Title: Proteins in tissue of the maze coral Meandrina meandrites from Florida reefs (1 to 232 of 928)

Meandrina meandrites is one of the Caribbean corals that succumbs quickly to stony coral tissue loss disease. Protein was extracted from the tissue attached to skeleton fragments, which includes the coral animal, its symbiotic algae and associated microbes, and healthy and diseased colonies are combined here. Identification relied on proteins from other coral genomes, Symbiodinium and a sample-derived metagenome.

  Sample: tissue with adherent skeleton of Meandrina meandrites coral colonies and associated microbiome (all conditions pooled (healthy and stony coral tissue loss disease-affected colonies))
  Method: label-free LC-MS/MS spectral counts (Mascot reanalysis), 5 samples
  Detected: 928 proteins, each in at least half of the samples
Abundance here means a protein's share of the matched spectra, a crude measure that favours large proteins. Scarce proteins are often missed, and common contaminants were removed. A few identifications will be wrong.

PMEA_00020439 (Spectrin alpha chain) from Pocillopora meandrina: 3.5%; PLOB_00035837 (Actin) from Porites lobata: 1.8%; AWC38_SpisGene10873 (Histone H4) from Stylophora pistillata: 1.7%; PMEA_00026380 (Uncharacterized protein) from Pocillopora meandrina: 1.5%; PMEA_00002586 (Clathrin heavy chain) from Pocillopora meandrina: 1.4%; Flna (Filamin-A) from Stylophora pistillata: 1.4%; PMEA_00014507 (Spectrin beta chain) from Pocillopora meandrina: 1.3%; A0A2B4SNI6 (Tubulin beta chain) from Stylophora pistillata: 1.2%; PMEA_00015541 (Tubulin alpha chain) from Pocillopora meandrina: 1.1%; P5673_011710 (ATP synthase subunit beta) from Acropora cervicornis: 0.86%; PMEA_00016023 (EF-hand domain-containing protein) from Pocillopora meandrina: 0.84%; Dync1h1 (Dynein heavy chain, cytoplasmic) from Stylophora pistillata: 0.75%; PMEA_00032556 (Arginine kinase) from Pocillopora meandrina: 0.72%; P5673_032104 (vesicle-fusing ATPase) from Acropora cervicornis: 0.71%; PMEA_00016227 (Glyceraldehyde-3-phosphate dehydrogenase) from Pocillopora meandrina: 0.69%; A0A2B4T1C4 (ATP synthase subunit alpha) from Stylophora pistillata: 0.63%; PMEA_00026193 (Uncharacterized protein) from Pocillopora meandrina: 0.56%; ACTN1 (Alpha-actinin-1) from Stylophora pistillata: 0.52%; Hsp90b1 (Endoplasmin) from Stylophora pistillata: 0.52%; hsp90a.1 (Heat shock protein HSP 90-alpha 1) from Stylophora pistillata: 0.51%; A0A9W9ZMD0 (Ras- protein Rab-1A) from Desmophyllum pertusum: 0.48%.
PMEA_00009509 (C2 domain-containing protein) from Pocillopora meandrina: 0.48%; PMEA_00010816 (GH18 domain-containing protein) from Pocillopora meandrina: 0.46%; PMEA_00010499 (Aldehyde dehydrogenase domain-containing protein) from Pocillopora meandrina: 0.45%; A0AAU9X4Y2 (ZP domain-containing protein) from Pocillopora meandrina: 0.45%; PMEA_00015272 (Calreticulin) from Pocillopora meandrina: 0.42%; TLN1 (Talin-1) from Stylophora pistillata: 0.4%; PMEA_00021912 (Sorting nexin-2) from Pocillopora meandrina: 0.4%; PMEA_00010932 (Heat shock protein 70) from Pocillopora meandrina: 0.4%; PMEA_00034533 (glutamyl aminopeptidase) from Pocillopora meandrina: 0.38%; AP1B1 (AP complex subunit beta) from Stylophora pistillata: 0.38%; PMEA_00027465 (Glucose-6-phosphate isomerase) from Pocillopora meandrina: 0.36%; MGAL_10B092169A (Actin) from Mytilus galloprovincialis: 0.36%; PLOB_00026455 (H15 domain-containing protein) from Porites lobata: 0.35%; PMEA_00000730 (Aspartate aminotransferase) from Pocillopora meandrina: 0.35%; PMEA_00033027 (ADP/ATP translocase) from Pocillopora meandrina: 0.35%; A0A2B4S625 (6-phosphogluconate dehydrogenase, decarboxylating) from Stylophora pistillata: 0.34%; PMEA_00005683 (Phosphoglycerate kinase) from Pocillopora meandrina: 0.34%; RAB2 (Ras-related protein Rab-2) from Stylophora pistillata: 0.33%; A0A2B4SIK4 (Ras-like protein RAS2) from Stylophora pistillata: 0.33%; PEVE_00012132 (phosphoenolpyruvate carboxykinase (GTP)) from Porites evermanni: 0.33%; PMEA_00035040 (Aminopeptidase) from Pocillopora meandrina: 0.31%.
PMEA_00007565 (Uncharacterized protein) from Pocillopora meandrina: 0.31%; A0ABN8LFA5 (Glutamate dehydrogenase) from Porites evermanni: 0.29%; PMEA_00024759 (Propionyl-CoA carboxylase beta chain, mitochondrial) from Pocillopora meandrina: 0.29%; A0A2B4RTU5 (Failed axon connections-like) from Stylophora pistillata: 0.29%; A0AAU9VYN8 (Histone H2A) from Pocillopora meandrina: 0.29%; PMEA_00025519 (Peptidase M20 dimerisation domain-containing protein) from Pocillopora meandrina: 0.29%; PMEA_00012855 (Uncharacterized protein) from Pocillopora meandrina: 0.28%; PEVE_00043990 (ADP-ribosylation factor) from Porites evermanni: 0.28%; GDI1 (Rab GDP dissociation inhibitor) from Stylophora pistillata: 0.28%; ahcy-b (Adenosylhomocysteinase) from Stylophora pistillata: 0.28%; PMEA_00007414 (Vinculin) from Pocillopora meandrina: 0.28%; PMEA_00025624 (AP-2 complex subunit alpha) from Pocillopora meandrina: 0.28%; PEVE_00038364 (Coatomer subunit alpha) from Porites evermanni: 0.27%; A0A9W9ZYW9 (FERM domain-containing protein) from Desmophyllum pertusum: 0.27%; PMEA_00018913 (EF-hand domain-containing protein) from Pocillopora meandrina: 0.27%; LOC118404505 (Elongation factor 1-alpha) from Branchiostoma floridae: 0.27%; A0ABN8N376 (EF-hand domain-containing protein) from Porites evermanni: 0.26%; IDH2 (Isocitrate dehydrogenase) from Desmophyllum pertusum: 0.26%; PMEA_00008696 (FERM domain-containing protein) from Pocillopora meandrina: 0.26%; PMEA_00001013 (Vacuolar protein sorting-associated protein 35) from Pocillopora meandrina: 0.25%; PMEA_00006612 (GTP:AMP phosphotransferase, mitochondrial) from Pocillopora meandrina: 0.25%.
P5673_021639 (Enolase) from Acropora cervicornis: 0.25%; PMEA_00006131 (Guanine nucleotide-binding protein G(I) subunit alpha) from Pocillopora meandrina: 0.24%; A0AAD9QPL0 (Ras-related protein Rab-11A) from Acropora cervicornis: 0.24%; PLOB_00048033 (Uncharacterized protein) from Porites lobata: 0.24%; PMEA_00027126 (GH18 domain-containing protein) from Pocillopora meandrina: 0.24%, seen in 4 of 5; PMEA_00030315 (ILEI/PANDER domain-containing protein) from Pocillopora meandrina: 0.24%; Flo-1 (Flotillin-1) from Stylophora pistillata: 0.24%; PLOB_00039705 (Urease) from Porites lobata: 0.23%; A0A9W9YNU3 (Ras-related protein Rab-14) from Desmophyllum pertusum: 0.23%; A0A2B4RGQ6 (AP-1 complex subunit gamma) from Stylophora pistillata: 0.23%; Actr3 (Actin-related protein 3) from Stylophora pistillata: 0.23%; A0A9X0CLC9 (Serine/threonine-protein phosphatase) from Desmophyllum pertusum: 0.23%; PMEA_00033889 (Aminopeptidase) from Pocillopora meandrina: 0.23%; A0A2B4S2E1 (40S ribosomal protein S3) from Stylophora pistillata: 0.22%; PMEA_00031477 (Pyruvate carboxylase) from Pocillopora meandrina: 0.22%; P5673_007829 (Elongation factor 2) from Acropora cervicornis: 0.22%; Snx6 (Sorting nexin) from Stylophora pistillata: 0.22%; PTPN11 (protein-tyrosine-phosphatase) from Stylophora pistillata: 0.22%; PMEA_00012634 (EF-hand domain-containing protein) from Pocillopora meandrina: 0.22%; RPS4 (40S ribosomal protein S4) from Desmophyllum pertusum: 0.21%; SHMT2 (Serine hydroxymethyltransferase) from Stylophora pistillata: 0.21%.
PMEA_00015799 (C-1-tetrahydrofolate synthase, cytoplasmic) from Pocillopora meandrina: 0.21%; PMEA_00002657 (Major vault protein) from Pocillopora meandrina: 0.21%; PMEA_00029035 (Xaa-Pro dipeptidase) from Pocillopora meandrina: 0.21%; A0A2B4RKT5 (Actin-related protein 2-B) from Stylophora pistillata: 0.21%; CANX (Calnexin) from Stylophora pistillata: 0.21%; PMEA_00021713 (PH domain-containing protein) from Pocillopora meandrina: 0.2%; P5673_019148 (Chaperone protein DnaK) from Acropora cervicornis: 0.2%; copg2 (Coatomer subunit gamma) from Stylophora pistillata: 0.2%; PMEA_00018460 (Uncharacterized protein) from Pocillopora meandrina: 0.2%, seen in 4 of 5; IQGAP1 (Ras GTPase-activating-like protein IQGAP1) from Stylophora pistillata: 0.2%; A0A2B4SKV8 (60 kDa heat shock protein, mitochondrial) from Stylophora pistillata: 0.19%; PMEA_00020687 (Succinate dehydrogenase [ubiquinone] flavoprotein subunit, mitochondrial) from Pocillopora meandrina: 0.19%; PRKG1 (cGMP-dependent protein kinase) from Desmophyllum pertusum: 0.19%; P5673_009254 (Sodium/potassium-transporting ATPase subunit alpha) from Acropora cervicornis: 0.19%; PLOB_00006418 (Plastin-3) from Porites lobata: 0.19%; PMEA_00033299 (serine--tRNA ligase) from Pocillopora meandrina: 0.19%; Add1 (Alpha-adducin) from Stylophora pistillata: 0.19%; PSMB8 (Proteasome subunit beta) from Stylophora pistillata: 0.19%; FSCN1 (Fascin) from Desmophyllum pertusum: 0.19%; PMEA_00018323 (Dimethylglycine dehydrogenase) from Pocillopora meandrina: 0.19%; PMEA_00007446 (Caspase-3) from Pocillopora meandrina: 0.19%.
Phgdh (D-3-phosphoglycerate dehydrogenase) from Stylophora pistillata: 0.19%; PMEA_00034222 (Transaldolase) from Pocillopora meandrina: 0.19%; P5673_019923 (Core histone macro-H2A.1) from Acropora cervicornis: 0.19%; PMEA_00001642 (Reticulocalbin-3) from Pocillopora meandrina: 0.18%; P5673_020134 (Dolichyl-diphosphooligosaccharide--protein glycosyltransferase 48 kDa subunit) from Acropora cervicornis: 0.18%; PMEA_00033859 (Glutamate--tRNA ligase) from Pocillopora meandrina: 0.18%; A0A2B4RB66 (60S acidic ribosomal protein P0) from Stylophora pistillata: 0.18%; A0A2B4RY17 (Guanine nucleotide-binding protein G(s) subunit alpha) from Stylophora pistillata: 0.18%; P5673_016086 (Calpain-9) from Acropora cervicornis: 0.18%; PMEA_00006767 (VWFA domain-containing protein) from Pocillopora meandrina: 0.18%; OS493_032504 (Probable glycerol kinase) from Desmophyllum pertusum: 0.18%; PMEA_00025692 (Uncharacterized protein) from Pocillopora meandrina: 0.18%; PMEA_00026719 (small monomeric GTPase) from Pocillopora meandrina: 0.18%; PMEA_00001264 (PLAT domain-containing protein) from Pocillopora meandrina: 0.18%; cct4 (T-complex protein 1 subunit delta) from Stylophora pistillata: 0.18%; PLOB_00039822 (Triosephosphate isomerase) from Porites lobata: 0.18%; PMEA_00004799 (Calponin-homology (CH) domain-containing protein) from Pocillopora meandrina: 0.17%; PMEA_00015584 (Alpha-glucosidase) from Pocillopora meandrina: 0.17%; A0A2B4RSK6 (Small ribosomal subunit protein eS1) from Stylophora pistillata: 0.17%; A0ABN8PNA4 (Catalase) from Porites lobata: 0.17%; A0AAD9Q3V8 (Proteasome subunit beta) from Acropora cervicornis: 0.17%.
A0A2B4R8X2 (RNA helicase) from Stylophora pistillata: 0.17%; ruvbl2 (RuvB-like helicase) from Stylophora pistillata: 0.17%; PMEA_00022913 (Propionyl-CoA carboxylase alpha chain, mitochondrial) from Pocillopora meandrina: 0.17%; PMEA_00011639 (ATP-citrate synthase) from Pocillopora meandrina: 0.17%; PEVE_00030155 (Xylose isomerase) from Porites evermanni: 0.17%; Hspa8 (Heat shock cognate 71 kDa protein) from Stylophora pistillata: 0.17%; PDCD6IP (Programmed cell death 6-interacting protein) from Stylophora pistillata: 0.17%; PMEA_00011937 (Metalloendopeptidase) from Pocillopora meandrina: 0.17%, seen in 4 of 5; PMEA_00023189 (Phosphatase PP2A regulatory subunit A/Splicing factor 3B subunit 1-like HEAT repeat domain-containing protein) from Pocillopora meandrina: 0.17%; DPYS (dihydropyrimidinase) from Stylophora pistillata: 0.17%; AP1M1 (AP-1 complex subunit mu-1) from Stylophora pistillata: 0.17%; RPS2 (Small ribosomal subunit protein uS5) from Desmophyllum pertusum: 0.17%; PMEA_00015967 (Beta'-coat protein) from Pocillopora meandrina: 0.17%; PMEA_00033197 (Aldehyde dehydrogenase domain-containing protein) from Pocillopora meandrina: 0.17%; EIF4A2 (RNA helicase) from Stylophora pistillata: 0.17%; A0A2B4S655 (26S proteasome regulatory subunit 6B) from Stylophora pistillata: 0.17%; PMEA_00019409 (Alpha-1,4 glucan phosphorylase) from Pocillopora meandrina: 0.16%; PMEA_00020826 (beta-N-acetylhexosaminidase) from Pocillopora meandrina: 0.16%, seen in 4 of 5; mls (malate synthase) from Stylophora pistillata: 0.16%; PMEA_00025588 (Branched-chain-amino-acid aminotransferase) from Pocillopora meandrina: 0.16%; PMEA_00017795 (Probable glutamine--tRNA ligase) from Pocillopora meandrina: 0.16%.
HSPA4L (Heat shock 70 kDa protein 4L) from Desmophyllum pertusum: 0.16%; HADHA (Trifunctional enzyme subunit alpha, mitochondrial) from Stylophora pistillata: 0.16%; A0A2B4RHR9 (Voltage-dependent anion-selective channel protein 2) from Stylophora pistillata: 0.16%; AWC38_SpisGene1471 (Uncharacterized protein) from Stylophora pistillata: 0.16%; PMEA_00028689 (EF-hand domain-containing protein) from Pocillopora meandrina: 0.16%; PMEA_00008110 (Uncharacterized protein) from Pocillopora meandrina: 0.16%; CDC42_2 (Rho GTPase) from Desmophyllum pertusum: 0.15%; PMEA_00025497 (Cysteine--tRNA ligase, cytoplasmic) from Pocillopora meandrina: 0.15%; P5673_020612 (Actin-3) from Acropora cervicornis: 0.15%; A0A9X0A6S7 (Ras- protein Rab-8A) from Desmophyllum pertusum: 0.15%; A0AAD9VG87 (Ras-related protein Rab-6A) from Acropora cervicornis: 0.15%; A0A2B4RB17 (Large ribosomal subunit protein eL30) from Stylophora pistillata: 0.15%; A0A1J0CND4 (Ankyrin) from Orbicella faveolata: 0.15%; rpl7a (60S ribosomal protein L7a) from Stylophora pistillata: 0.15%; ass1 (Argininosuccinate synthase) from Stylophora pistillata: 0.15%; PMEA_00019662 (TATA-binding protein interacting (TIP20) domain-containing protein) from Pocillopora meandrina: 0.15%; PLOB_00005117 (EF-hand domain-containing protein) from Porites lobata: 0.15%; PMEA_00025158 (Band 7 domain-containing protein) from Pocillopora meandrina: 0.15%; PMEA_00022311 (EF-hand domain-containing protein) from Pocillopora meandrina: 0.15%; A0A2B4RPG0 (cAMP-dependent protein kinase type I-alpha regulatory subunit) from Stylophora pistillata: 0.15%; Erlin1 (Erlin-1) from Stylophora pistillata: 0.14%.
GNA12 (Guanine nucleotide-binding protein subunit alpha-12) from Desmophyllum pertusum: 0.14%; Prdx4 (thioredoxin-dependent peroxiredoxin) from Stylophora pistillata: 0.14%; PMEA_00013110 (Alanine--glyoxylate aminotransferase) from Pocillopora meandrina: 0.14%; P5673_029815 (Multifunctional protein ADE2) from Acropora cervicornis: 0.14%; VHAA (H(+)-transporting two-sector ATPase) from Stylophora pistillata: 0.14%; PMEA_00022152 (Reticulocalbin-3) from Pocillopora meandrina: 0.14%; PMEA_00017752 (Peptidase M1 leukotriene A4 hydrolase/aminopeptidase C-terminal domain-containing protein) from Pocillopora meandrina: 0.14%; Gnaq (Guanine nucleotide-binding protein subunit alpha) from Stylophora pistillata: 0.14%; PMEA_00010692 (Asparagine--tRNA ligase, cytoplasmic) from Pocillopora meandrina: 0.14%; A0A2B4RDT0 (RuvB-like helicase) from Stylophora pistillata: 0.14%, seen in 4 of 5; A0A2B4SFC6 (Transforming protein RhoA) from Stylophora pistillata: 0.14%; PMEA_00001740 (Protein lin-7 homolog) from Pocillopora meandrina: 0.14%; PMEA_00033715 (Translocon Sec61/SecY plug domain-containing protein) from Pocillopora meandrina: 0.14%; Act87E (Actin-87E) from Drosophila melanogaster: 0.14%; PMEA_00019401 (small monomeric GTPase) from Pocillopora meandrina: 0.14%; rpl4b (60S ribosomal protein L4-B) from Stylophora pistillata: 0.14%; A0AAU9XKM3 (Dynein light chain 2) from Pocillopora meandrina: 0.14%; trove2 (60 kDa SS-A/Ro ribonucleoprotein) from Stylophora pistillata: 0.13%; A0A2B4SRP3 (Ribosomal protein S6 kinase) from Stylophora pistillata: 0.13%; LMNB1 (Lamin-B1) from Stylophora pistillata: 0.13%; A0A2B4SHH0 (Ras-related protein Rab-10) from Stylophora pistillata: 0.13%.
PMEA_00010081 (T-complex protein 1 subunit gamma) from Pocillopora meandrina: 0.13%; A0A2B4S5T9 (MAGUK p55 subfamily member 6) from Stylophora pistillata: 0.13%; RpS18 (Small ribosomal subunit protein uS13) from Desmophyllum pertusum: 0.13%; PMEA_00033677 (leucine--tRNA ligase) from Pocillopora meandrina: 0.13%; OS493_009853 (Sorbitol dehydrogenase) from Desmophyllum pertusum: 0.13%; PMEA_00026849 (Peroxiredoxin-5) from Pocillopora meandrina: 0.13%; PMEA_00012605 (Aspartate--tRNA ligase, cytoplasmic) from Pocillopora meandrina: 0.13%; A0A2B4SY69 (Calcium-binding protein 39) from Stylophora pistillata: 0.13%; PEVE_00019853 (Phenylalanine--tRNA ligase beta subunit) from Porites evermanni: 0.12%; P5673_002380 (T-complex protein 1 subunit eta) from Acropora cervicornis: 0.12%; A0A2B4STF9 (Phospholipid scramblase) from Stylophora pistillata: 0.12%; PMEA_00013266 (Neutral alpha-glucosidase AB) from Pocillopora meandrina: 0.12%; g6pd (Glucose-6-phosphate 1-dehydrogenase) from Stylophora pistillata: 0.12%; HSPA5 (78 kDa glucose-regulated protein) from Stylophora pistillata: 0.12%; CCT6A (T-complex protein 1 subunit zeta) from Desmophyllum pertusum: 0.12%; PMEA_00029085 (Proteasome subunit alpha type) from Pocillopora meandrina: 0.12%; P5673_003394 (Protein disulfide-isomerase) from Acropora cervicornis: 0.12%; A0A2B4SWT8 (small monomeric GTPase) from Stylophora pistillata: 0.12%; A0A2B4SKZ8 (Neuronal-specific septin-3) from Stylophora pistillata: 0.12%; ASNS (Asparagine synthetase [glutamine-hydrolyzing]) from Stylophora pistillata: 0.12%; PMEA_00029159 (Septin) from Pocillopora meandrina: 0.12%.
MACF1 (Microtubule-actin cross-linking factor 1, isoforms 1/2/3/5) from Stylophora pistillata: 0.12%; PLOB_00031356 (Catalase) from Porites lobata: 0.12%; PMEA_00009218 (ENTH domain-containing protein) from Pocillopora meandrina: 0.12%; UBA1 (E1 ubiquitin-activating enzyme) from Stylophora pistillata: 0.12%; A0A2B4RSF8 (Large ribosomal subunit protein uL14) from Stylophora pistillata: 0.11%; OS493_017785 (glutamate carboxypeptidase II) from Desmophyllum pertusum: 0.11%; PRDX1 (thioredoxin-dependent peroxiredoxin) from Stylophora pistillata: 0.11%; Akr1a1 (Alcohol dehydrogenase) from Stylophora pistillata: 0.11%; P5673_001309 (non-specific serine/threonine protein kinase) from Acropora cervicornis: 0.11%; PMEA_00004955 (Vesicle-fusing ATPase) from Pocillopora meandrina: 0.11%; A0A2B4RKT3 (26S proteasome non-ATPase regulatory subunit 2) from Stylophora pistillata: 0.11%; MED9 (Multifunctional fusion protein) from Pocillopora meandrina: 0.11%; A0A9W9ZQQ4 (Myosin regulatory light polypeptide 9) from Desmophyllum pertusum: 0.11%; A0A2B4SQH8 (Acetyl-coenzyme A synthetase) from Stylophora pistillata: 0.11%; MUT (methylmalonyl-CoA mutase) from Stylophora pistillata: 0.11%; PMEA_00019011 (Coactosin-like protein) from Pocillopora meandrina: 0.11%; A0A2B4SIZ0 (Mitochondrial-processing peptidase subunit beta) from Stylophora pistillata: 0.11%; PMEA_00012112 (Uncharacterized protein) from Pocillopora meandrina: 0.11%; COL6A3 (Collagen alpha-3(VI) chain) from Stylophora pistillata: 0.11%, seen in 4 of 5; Nnt (NAD(P) transhydrogenase, mitochondrial) from Stylophora pistillata: 0.11%; PMEA_00028264 (EF-hand domain-containing protein) from Pocillopora meandrina: 0.11%.
CCT8 (T-complex protein 1 subunit theta) from Stylophora pistillata: 0.11%.

Spectrin alpha chain ranks first, ahead of actin and histone H4, and cytoskeletal proteins such as filamin, spectrin beta, tubulins and dynein are prominent. Glycolytic enzymes (glyceraldehyde-3-phosphate dehydrogenase, glucose-6-phosphate isomerase, phosphoglycerate kinase) and arginine kinase, the invertebrate phosphagen kinase, are also well represented. Names come from homologues in other coral species.